**Peptidyl-prolyl cis-trans isomerase, mitochondrial (csr-1) in Neurospora crassa**

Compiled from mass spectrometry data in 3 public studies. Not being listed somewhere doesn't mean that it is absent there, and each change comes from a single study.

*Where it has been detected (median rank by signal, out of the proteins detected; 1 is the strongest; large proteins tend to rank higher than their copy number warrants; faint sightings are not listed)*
  cultured cells  no. 110 of 3200 (2 studies, 86 to 130)
  conidia  no. 180 of 3600 (1 study)
  mycelium  no. 310 of 3600 (1 study)